**Wdr44, WD repeat-containing protein 44 in Mus musculus**

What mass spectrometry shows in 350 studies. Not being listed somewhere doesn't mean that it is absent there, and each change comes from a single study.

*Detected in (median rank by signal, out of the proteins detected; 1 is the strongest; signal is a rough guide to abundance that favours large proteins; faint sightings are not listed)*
• thalamus [rank 1200 of 8800 (1 study)]
• glomeruli [rank 1800 of 9700 (1 study)]
• reticulocytes [rank 870 of 2000 (1 study)]
• lung fibroblasts [rank 1700 of 7100 (1 study)]
• peritoneal mast cells [rank 1400 of 4700 (1 study)]
• spermatocytes [rank 1800 of 7000 (1 study)]
• striatum [rank 1600 of 5700 (7 studies, 970 to 2800)]
• prefrontal cortex [rank 1600 of 5600 (4 studies, 930 to 1800)]
• MH22a cells [rank 1800 of 6300 (1 study)]
• cortex [rank 1700 of 5400 (2 studies, 1600 to 1900)]
• forebrain [rank 2100 of 7600 (1 study)]
• lung adenocarcinoma cells [rank 1800 of 5500 (1 study)]
• peritoneal exudate cells [rank 1700 of 4700 (1 study)]
• activated B cells [rank 2200 of 7800 (2 studies, 1800 to 2600)]
• peripheral nerve [rank 1400 of 2900 (1 study)]
• spleen B cells [rank 2000 of 5900 (2 studies, 1800 to 2100)]
• colon epithelial cells [rank 2100 of 6800 (3 studies, 1800 to 2400)]
• olfactory bulb [rank 1600 of 3600 (3 studies, 1500 to 2500)]
• midbrain [rank 1900 of 5100 (1 study)]
• lymph node T cells [rank 2200 of 7000 (1 study)]
• podocytes [rank 2300 of 7400 (1 study)]
• hippocampal CA pyramidal cell layer [rank 1600 of 3800 (1 study)]
• brain [rank 2000 of 5500 (38 studies, middle half 1300 to 2700)]
• primary neurons [rank 2600 of 9200 (1 study)]
• hippocampus [rank 1900 of 4800 (33 studies, middle half 1800 to 2400)]
• cytotoxic T cells [rank 2200 of 6600 (5 studies, 1900 to 2800)]
• mast cells [rank 2200 of 6600 (1 study)]
• liver sinusoidal endothelial cells [rank 2200 of 6500 (1 study)]
• B cells [rank 2300 of 6800 (2 studies)]
• muscle [rank 1700 of 3500 (1 study)]
• cerebral cortex [rank 2100 of 5600 (12 studies, middle half 1600 to 2700)]
• nucleus accumbens [rank 2100 of 5400 (1 study)]
• γδT17 cells [rank 2200 of 6100 (1 study)]
• spleen [rank 2400 of 6600 (11 studies, middle half 2200 to 3300)]
• aorta [rank 2000 of 4600 (2 studies, 1500 to 2400)]
• dentate gyrus granule cell layer [rank 1800 of 3700 (1 study)]
• frontal cortex [rank 2200 of 5400 (2 studies, 1600 to 2800)]
• ML-1 cells [rank 2500 of 7000 (1 study)]
• mini-oocytes [rank 2300 of 6000 (1 study)]
• naive CD4+ T cells [rank 2000 of 4500 (1 study)]
• pericytes [rank 2200 of 5000 (1 study)]
• Th2 cells [rank 2600 of 7200 (2 studies, 2000 to 3200)]
• CD4+ T cells [rank 2600 of 7100 (6 studies, 2000 to 4100)]
• naive CD8+ T cells [rank 2100 of 4700 (2 studies, 1400 to 2900)]
• heart [rank 2100 of 4600 (5 studies, 1500 to 3000)]
• hypothalamus [rank 2500 of 6200 (6 studies, 2100 to 3300)]
• MIN6 cells [rank 2900 of 8300 (1 study)]
• corpus callosum [rank 2300 of 5100 (2 studies, 2100 to 2400)]
• kidney glomerulus [rank 3000 of 8800 (1 study)]
• tenocytes [rank 2500 of 6200 (1 study)]
• nucleus pulposus [rank 2100 of 4300 (1 study)]
• immortalized bone marrow-derived macrophages [rank 2200 of 4900 (1 study)]
• cerebellum [rank 2500 of 6000 (7 studies, 1300 to 3900)]
• MutuDC cells [rank 2600 of 6400 (1 study)]
• natural killer cells [rank 2200 of 4600 (2 studies, 1400 to 3100)]
• medial prefrontal cortex [rank 1600 of 2400 (1 study)]
• Th17 cells [rank 2600 of 6000 (1 study)]
• blood basophils [rank 2000 of 3700 (1 study)]
• B16-F10 cells [rank 2900 of 7400 (1 study)]
• dorsal root ganglion [rank 3000 of 7900 (3 studies, 1300 to 3500)]
• sciatic nerve [rank 2700 of 6400 (5 studies, 980 to 3300)]
• cultured hippocampal neurons [rank 2300 of 4400 (1 study)]
• full-grown oocytes [rank 2300 of 4200 (1 study)]
• muscle stem cells [rank 2900 of 6900 (1 study)]
• large intestine [rank 3000 of 7300 (1 study)]
• brain endothelial cells [rank 2600 of 5200 (2 studies, 2000 to 3100)]
• spleen T cells [rank 2100 of 3300 (1 study)]
• CD8+ T cells [rank 3000 of 6800 (9 studies, middle half 2600 to 3400)]
• hippocampal neurons [rank 3100 of 7300 (2 studies, 2400 to 3800)]
• bone marrow [rank 3200 of 7600 (2 studies, 2900 to 3400)]
• Hoxb8-derived macrophages [rank 2600 of 5100 (2 studies, 2200 to 3100)]
• C2C12 myotubes [rank 2700 of 5300 (2 studies, 2300 to 3100)]
• bone marrow neutrophils [rank 2400 of 4200 (1 study)]
• marginal zone B cells [rank 2600 of 4900 (1 study)]
• splenic marginal zone B cells [rank 2600 of 4900 (1 study)]
• cortical neurons [rank 2800 of 5800 (6 studies, 1400 to 4000)]
• right atrium [rank 2800 of 5500 (2 studies, 2600 to 2900)]
• retina [rank 3100 of 6700 (4 studies, 1900 to 4000)]
• subcutaneous adipose tissue [rank 3600 of 8700 (1 study)]
• left atrium [rank 2800 of 5300 (2 studies, 2600 to 3000)]
• T cells [rank 3200 of 6800 (2 studies, 3200 to 3300)]
• spinal cord macrophages [rank 3600 of 8400 (1 study)]
• oocytes [rank 2700 of 4700 (2 studies, 1600 to 3800)]
• lung [rank 3200 of 6300 (14 studies, middle half 2300 to 3900)]
• visceral adipose tissue [rank 3200 of 6300 (2 studies, 2700 to 3600)]
• preosteoclasts [rank 3000 of 5600 (1 study)]
• C2C12 cells [rank 3100 of 6100 (2 studies, 2000 to 4200)]
• heart left ventricle [rank 2800 of 5000 (1 study)]
• subcutaneous white adipose tissue [rank 3400 of 7100 (2 studies, 3300 to 3500)]
• lung neutrophils [rank 2600 of 4200 (1 study)]
• neural retina [rank 3200 of 6200 (2 studies, 2900 to 3400)]
• bone marrow inflammatory monocytes [rank 3300 of 6700 (1 study)]
• cortical astrocytes [rank 3300 of 6500 (1 study)]
• spinal cord [rank 3000 of 5400 (2 studies, 2000 to 4000)]
• diaphragm [rank 3200 of 6100 (1 study)]
• gonadal adipose tissue [rank 3300 of 6400 (1 study)]
• cortical neurons (Mus musculus with West Nile virus) [rank 2900 of 4800 (1 study)]
• cultured microglia [rank 3500 of 7000 (1 study)]
• brown adipose tissue [rank 3400 of 6600 (2 studies, 2600 to 4200)]
• microglia [rank 3400 of 6300 (7 studies, 2300 to 5300)]
• epididymal white adipose tissue [rank 3300 of 6200 (3 studies, 2500 to 4100)]
• cortico-hippocampal neurons [rank 2600 of 3800 (1 study)]
• thoracic aorta [rank 3800 of 7900 (1 study)]
• N9 microglia [rank 3400 of 6300 (1 study)]
• pancreatic islets [rank 3700 of 7200 (4 studies, 3300 to 4300)]
• skeletal muscle [rank 3100 of 5100 (4 studies, 2300 to 4100)]
• gonadal white adipocytes [rank 3800 of 7600 (1 study)]
• intestine [rank 3900 of 7800 (2 studies, 3700 to 4100)]
• peritoneal macrophages [rank 3600 of 6800 (1 study)]
• right ventricle [rank 3100 of 5100 (1 study)]
• liver [rank 3500 of 6200 (28 studies, middle half 3100 to 4200)]
• thymus [rank 3900 of 7800 (3 studies, 2200 to 4000)]
• E0771 cells [rank 3400 of 6000 (1 study)]
• forebrain excitatory neurons [rank 3000 of 4700 (1 study)]
• small intestine [rank 3500 of 6000 (2 studies, 2600 to 4300)]
• jejunum [rank 3900 of 7600 (2 studies, 3300 to 4500)]
• spermatogonia [rank 3800 of 7300 (1 study)]
• pancreas [rank 3800 of 7000 (3 studies, 1400 to 4800)]
• embryonic fibroblasts [rank 3800 of 6900 (11 studies, middle half 3200 to 4400)]
• bone marrow-derived macrophages [rank 3700 of 6300 (5 studies, 3000 to 4200)]
• activated splenocytes [rank 3300 of 5000 (1 study)]
• kidney [rank 3700 of 6300 (8 studies, middle half 2400 to 4000)]
• colon [rank 4200 of 8200 (4 studies, 1600 to 4900)]
• left ventricle [rank 3300 of 4900 (1 study)]
• calvarial osteoblasts [rank 3300 of 4800 (1 study)]
• embryonic stem cells [rank 3900 of 6600 (8 studies, middle half 2700 to 4200)]
• testis [rank 4400 of 8600 (3 studies, 4300 to 5400)]
• IMG microglial cells [rank 4300 of 8300 (1 study)]
• pluripotent stem cells [rank 4000 of 7000 (1 study)]
• neocortex [rank 3400 of 5100 (1 study)]
• fibroblasts [rank 4300 of 7900 (1 study)]
• spinal cord stem cell cultures [rank 4300 of 7700 (1 study)]
• blood progenitor cells [rank 4500 of 8300 (1 study)]
• paw skin [rank 4100 of 6900 (2 studies, 3800 to 4500)]
• late 2-cell embryo [rank 3600 of 5200 (2 studies)]
• NIH-3T3 cells [rank 4000 of 6200 (2 studies, 3500 to 4400)]
• embryo head [rank 4400 of 7400 (1 study)]
• primary myoblasts [rank 4000 of 6000 (1 study)]
• glomerulus [rank 4400 of 7200 (2 studies, 3200 to 5700)]
• adipose tissue [rank 4300 of 6500 (1 study)]
• proximal colon [rank 4100 of 5900 (1 study)]
• intestinal epithelial cells [rank 4600 of 7300 (1 study)]
• round spermatids [rank 4500 of 7000 (1 study)]
• NSC-34 cells [rank 4300 of 6300 (1 study)]
• stomach [rank 4800 of 7700 (3 studies, 3600 to 5300)]
• mammary xenograft tumor (Homo sapiens with Mus musculus) [rank 5000 of 8300 (1 study)]
• astrocytes [rank 4600 of 6800 (2 studies, 4300 to 5000)]

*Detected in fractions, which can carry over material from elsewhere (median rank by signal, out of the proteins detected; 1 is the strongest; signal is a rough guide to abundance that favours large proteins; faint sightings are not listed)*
• cerebral cortex, synaptoneurosomes [rank 980 of 8600 (1 study)]
• hippocampus, cytosol [rank 2100 of 7800 (1 study)]
• bone marrow, cytoplasm [rank 2200 of 8000 (1 study)]

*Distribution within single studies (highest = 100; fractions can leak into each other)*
• left atrium 100, right atrium 93, right ventricle 51, left ventricle 40
• brain 100, kidney 43, liver 35
• cultured microglia 100, microglia 52, BV-2 cells 20
• brain 100, kidney 47, liver 47
• brain 100, skeletal muscle 57, large intestine 53, small intestine 52, down to kidney 35

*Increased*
• rapamycin vs no rapamycin, both with anti-IgM + anti-CD40 + IL-4 [primary B cells from mouse lymph nodes, activated in culture]: 1.8x (n=3)
• Ant2 knockout vs wild type [CD8 T cells from spleen of mice]: quantified only in Ant2 knockout (n=5)
• DSS colitis day 80 vs healthy [decellularized extracellular matrix of colon from mice]: 6.8x (n=5)
• Elp3 knockout vs control, both with 50 nM rapamycin [mouse EPP2 pancreatic cancer cells with doxycycline-induced Cas9]: 1.6x (n=5)
• 48 h vs 0 h [mouse embryonic stem cell-derived gastruloids]: 2.2x (n=3)
• Slc33a1 knockout with empty vector vs Slc33a1 cDNA add-back [Slc33a1 knockout KPK mouse lung cancer cells]: 1.4x (n=3)
• hepatocyte Tsc1 knockout with RagA GTP vs wild type [livers of adult female mice after 24 h fasting]: 1.5x (n=4)
• advanced NASH (fibrotic) vs normal [liver of mice]: 2.4x (n=8)
• hepatocyte-specific Atg7 knockout vs control [cytoplasmic fraction of livers from 3-month-old C57BL/6 mice]: 4.2x
• hepatocyte Atg7 knockout with p62 S351A vs control [cytoplasmic fraction of livers from 3-month-old C57BL/6 mice]: 4.2x
• E15.5 vs E14 [neocortex lysate of CD-1 mice]: 1.7x (n=3)
• round spermatids vs late diplotene spermatocytes [sorted male germ cells from mouse testis]: 2.2x (n=3)

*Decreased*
• TLR9 ligand added vs none, in wild-type B cells stimulated with anti-IgM and anti-CD40 [splenic CD23+ B cells from mice, purified and stimulated in vitro]: 1.3x (n=4)
• TLR9 ligand added vs none, in Rock1 knockout B cells stimulated with anti-IgM and anti-CD40 [splenic CD23+ B cells from mice, purified and stimulated in vitro]: 1.4x (n=4)
• anti-CD40 + IL-4 (40 h) vs naive [B cells purified from lymph nodes of adult C57BL/6 mice]: 1.5x (n=3)
• anti-IgM + anti-CD40 (40 h) vs naive [B cells purified from lymph nodes of adult C57BL/6 mice]: 1.7x (n=3)
• anti-IgM + anti-CD40 + IL-4 (40 h) vs naive [B cells purified from lymph nodes of adult C57BL/6 mice]: 2.2x (n=3)
• anti-IgM + IL-4 (40 h) vs naive [B cells purified from lymph nodes of adult C57BL/6 mice]: 1.9x (n=3)
• sorafenib vs DMSO [C2C12 mouse myotubes]: 2.4x (n=3)
• CD3/CD28 activation for 24 h vs non-stimulated, empty vector [primary CD4+ T cells from mice transduced with an empty vector]: 1.9x (n=4)
• CD3/CD28 activation for 48 h vs non-stimulated, empty vector [primary CD4+ T cells from mice transduced with an empty vector]: 1.8x (n=4)
• CD3/CD28 stimulation for 48 h vs not stimulated, Foxk1 knockout [CD8+ T cells from wild-type mice]: 2.1x (n=4)
• wild-type C. rodentium-attached cells (6 dpi) vs uninfected [EpCAM+ colonic epithelial cells sorted from distal colon of C57BL/6 mice]: 3.7x (n=3)
• CRM12 C. rodentium-attached cells (6 dpi) vs uninfected [EpCAM+ colonic epithelial cells sorted from distal colon of C57BL/6 mice]: 3.1x (n=3)
• C. rodentium-attached vs non-attached cells, wild-type infection at 6 dpi [EpCAM+ colonic epithelial cells sorted from distal colon of C57BL/6 mice]: 1.4x (n=3)
• C. rodentium-attached vs non-attached cells, CRM12 infection at 6 dpi [EpCAM+ colonic epithelial cells sorted from distal colon of C57BL/6 mice]: 1.4x (n=3)
• CYLD-deficient vs wild-type, day 4 of reprogramming [mouse embryonic fibroblasts and early iPSC colonies during reprogramming with Yamanaka factors]: 2.5x (n=3)
• Lonp1 siRNA knockdown (48 h) vs non-targeting siRNA [immortalized mouse embryonic fibroblasts]: quantified only in control (n=3)
• Clpp knockout plus Lonp1 knockdown vs control [immortalized mouse embryonic fibroblasts]: quantified only in control (n=3)
• Lonp1 siRNA knockdown vs non-targeting siRNA, both in Clpp knockout cells [immortalized mouse embryonic fibroblasts]: quantified only in CLPP KO (n=3)
• 72 h of epiblast-like cell induction vs untreated [mouse embryonic stem cells (E14TG2a) differentiated towards epiblast-like cells]: 1.7x (n=4)
• XO vs XX wild type [female 1.8 XX mouse embryonic stem cells]: 2.3x (n=6)
• 120 h vs 0 h [mouse embryonic stem cell-derived gastruloids]: quantified only in 0 h (n=3)
• heterozygous Chchd10 mutant knock-in vs wild type [heart tissue of mice]: 1.4x (n=4)
• wild-type Citrobacter rodentium infection vs uninfected [intestinal epithelial cells isolated from the colon of mice]: 1.4x (n=2)
• Slc6a6 (TauT) knockout vs wild type [Lin-negative leukemia stem cells sorted from spleens of leukemic mice]: 2x (n=5)
• Ndufs4 knockout vs non-targeting control [allograft tumors of mouse melanoma cells grown in C57BL/6 mice]: 1.3x (n=4)
• APP NL-G-F knock-in vs wild type, 12 months old [CD11b-positive microglia isolated from cerebrum of mice]: 1.5x (n=3)
• 24 h 2D culture of primary hepatocytes vs whole liver [primary hepatocytes isolated from liver of adult male C57BL/6NTac mice and 2D-cultured vs liver of adult male C57BL/6NTac mice]: 1.8x (n=8)
• early pachytene vs zygotene spermatocytes [sorted male germ cells from mouse testis]: 1.5x (n=3)
• early diplotene vs late pachytene spermatocytes [sorted male germ cells from mouse testis]: 1.6x (n=3)
• fluvastatin pre-treatment vs none, both LPS + IL-4 in cholesterol-free medium [splenic B cells from adult C57BL/6J mice]: 2.1x (n=4)

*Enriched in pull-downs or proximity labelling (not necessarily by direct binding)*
• BIN1 isoform 1-TurboID vs cytosolic TurboID proximity labeling [streptavidin pull-downs of TurboID-biotinylated proteins from hippocampus-cortex of adult C57BL/6J mice expressing TurboID in neurons after 5 days of biotin in drinking water]: 4.3x (n=9)
• BirA*-p130Cas proximity labelling vs BirA* alone [streptavidin pull-downs of biotinylated proteins from mouse im-PSC-C2 pancreatic fibroblasts]: quantified only in p130Cas bait (n=3)
• BIN1 isoform 1-TurboID vs cytosolic TurboID proximity labeling [streptavidin pull-downs of TurboID-biotinylated proteins from mouse N2a neuroblastoma cells stably expressing TurboID, labelled with 50 µM biotin for 30 min]: 11x (n=3)
• Advillin-Cre TurboID vs Cre-negative control, both given biotin water [streptavidin pull-downs from plantar paw skin of adult mice fed biotin water]: quantified only in TurboID peripheral terminals (n=9)
• FLAG-Egr1-uORF pull-down vs NIF control pull-down, without cLTP [anti-FLAG pull-downs from cultured mouse primary neurons]: 3.5x (n=3)
• FLAG-Egr1-uORF pull-down vs NIF control pull-down, with 1 h cLTP [anti-FLAG pull-downs from cultured mouse primary neurons]: 3x (n=3)
• APEX2 labeling vs APEX2-negative control [streptavidin pull-downs from striatum of adult mice with APEX2 expressed in dopaminergic neurons]: quantified only in Str APEX2 (n=4)
• Anxa1-Cre APEX2 pull-down vs Cre-negative control, Lrrk2 G2019S vehicle [streptavidin pull-downs of APEX2-biotinylated proteins from the striatum of adult mice with Anxa1-Cre-targeted dopamine axons]: 9.1x (n=3)
• Anxa1-Cre APEX2 pull-down vs Cre-negative control, Lrrk2 G2019S vehicle [streptavidin pull-downs of APEX2-biotinylated proteins from the substantia nigra pars compacta of adult mice with Anxa1-Cre-targeted dopamine neurons]: quantified only in G2019S vehicle (n=3)

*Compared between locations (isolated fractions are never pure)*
• kidney vs brain [Mus musculus]: 2.3x lower (n=2)
• kidney vs brain [Mus musculus]: 2.2x lower (n=2)
• left atrium vs left ventricle [heart tissue of mice]: 2.4x higher (n=3)
• liver vs brain [Mus musculus]: 2.9x lower (n=2)
• liver vs brain [Mus musculus]: 2.2x lower (n=2)
• right atrium vs right ventricle [heart tissue of mice]: 1.8x higher (n=3)

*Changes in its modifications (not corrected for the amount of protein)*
• S264 phosphorylation (Q6NVE8): high KCl (56 mM, 5 min) vs low KCl (5.6 mM, 5 min) [cultured hippocampal neurons from mouse embryos (DIV21)]: 1.4x higher (n=4)
• S264+T273 phosphorylation (Q6NVE8): TrkC D240A;D242A knock-in vs wild type [cortex of 4-6 week-old mice]: 1.7x higher (n=4)
• S27 phosphorylation (Q6NVE8): Ybx1 shRNA knockdown vs non-targeting shRNA [mouse Ba/F3 pro-B cells expressing JAK2 V617F]: quantified only in Ybx1 knockdown (n=4)
• S27 phosphorylation (Q6NVE8): 450 mOsm/l medium vs 350 mOsm/l control, both at 37 °C [quiescent primary lung fibroblasts from mice, grown to confluence in culture]: 1.4x higher (n=2)
• S27 phosphorylation (Q6NVE8): 32 °C vs 37 °C, both in 350 mOsm/l medium [quiescent primary lung fibroblasts from mice, grown to confluence in culture]: 1.5x lower (n=2)
• S3 phosphorylation (Q6NVE8): ruxolitinib and EPO vs EPO alone, wild-type JAK2 [mouse Ba/F3 pro-B cells expressing JAK2]: 2.4x higher (n=4)
• S3 phosphorylation (Q6NVE8): full-length Fgfr2 overexpression vs GFP [mouse NMuMG mammary epithelial cells stably expressing the indicated construct]: 2x higher (n=4)
• S3 phosphorylation (Q6NVE8): Fgfr2 lacking exon 18 overexpression vs GFP [mouse NMuMG mammary epithelial cells stably expressing the indicated construct]: 2.5x higher (n=4)
• S346 phosphorylation (Q6NVE8): insulin stimulation vs no insulin, both untreated [3T3-L1 adipocytes differentiated in culture from fibroblasts]: quantified only in control insulin (n=4)
• S346 phosphorylation (Q6NVE8): 450 mOsm/l medium vs 350 mOsm/l control, both at 37 °C [quiescent primary lung fibroblasts from mice, grown to confluence in culture]: 1.3x higher (n=2)
• S405 phosphorylation (Q6NVE8): MEK inhibitor vs DMSO [mouse Ba/F3 pro-B cells expressing JAK2 V617F]: 1.6x higher (n=4)
• S405 phosphorylation (Q6NVE8): 32 °C vs 37 °C, both in 350 mOsm/l medium [quiescent primary lung fibroblasts from mice, grown to confluence in culture]: 1.6x lower (n=2)
• S5 phosphorylation (Q6NVE8): Ybx1 shRNA knockdown vs non-targeting shRNA [mouse Ba/F3 pro-B cells expressing JAK2 V617F]: 1.5x higher (n=4)
• S50 phosphorylation (Q6NVE8): dexamethasone vs untreated, both insulin-stimulated [mouse 3T3-L1 adipocytes differentiated in culture]: 1.7x lower (n=4)
• S50 phosphorylation (Q6NVE8): 72 h of epiblast-like cell induction vs untreated [mouse embryonic stem cells (E14TG2a) differentiated towards epiblast-like cells]: 2.1x lower (n=4)
• S50 phosphorylation (Q6NVE8): 32 °C vs 37 °C, both in 350 mOsm/l medium [quiescent primary lung fibroblasts from mice, grown to confluence in culture]: 1.8x lower (n=2)
• S50 phosphorylation (Q6NVE8): p38a deletion (4-hydroxytamoxifen) vs ethanol vehicle [mouse mammary tumour cells with a conditional p38a (Mapk14) allele, SILAC-labelled cultures, phosphopeptide-enriched]: 1.9x higher (n=7)
• S563 phosphorylation (Q6NVE8): dexamethasone vs untreated, both unstimulated [mouse 3T3-L1 adipocytes differentiated in culture]: 1.9x lower (n=4)
• S563 phosphorylation (Q6NVE8): pilocarpine-induced status epilepticus vs mock treatment, both 4 h after, diazepam given to both [hippocampus of adult male C57BL/6N mice]: 1.4x higher (n=4)
• S563 phosphorylation (Q6NVE8): long-acting glucagon analogue vs vehicle, chow diet [liver of mice]: 1.8x lower (n=4)
• S563 phosphorylation (Q6NVE8): day 3 vs day 1 after plating, Erk1 R84H [mouse NIH3T3 cell clones stably expressing human Erk1]: 2.2x higher (n=3)
• S563 phosphorylation (Q6NVE8): Fgfr2 lacking exon 18 overexpression vs GFP [mouse NMuMG mammary epithelial cells stably expressing the indicated construct]: 1.8x higher (n=4)
• S576 phosphorylation (Q6NVE8): antimycin A vs untreated, both insulin-stimulated [mouse 3T3-L1 adipocytes differentiated in culture]: 3x higher (n=4)
• S584 phosphorylation (Q6NVE8): dexamethasone vs untreated, both insulin-stimulated [mouse 3T3-L1 adipocytes differentiated in culture]: 4.2x lower (n=4)
• S584 phosphorylation (Q6NVE8): TNF vs untreated, both insulin-stimulated [mouse 3T3-L1 adipocytes differentiated in culture]: 1.9x lower (n=4)
• S584 phosphorylation (Q6NVE8): dexamethasone vs untreated, both unstimulated [mouse 3T3-L1 adipocytes differentiated in culture]: 6.6x lower (n=4)
• T586 phosphorylation (Q6NVE8): dexamethasone vs untreated, both insulin-stimulated [mouse 3T3-L1 adipocytes differentiated in culture]: 3.4x lower (n=4)
• Y621 phosphotyrosine (Q6NVE8): Fgfr2 lacking exon 18 vs full-length Fgfr2 [mouse NMuMG mammary epithelial cells stably expressing the indicated construct]: 1.7x higher (n=3)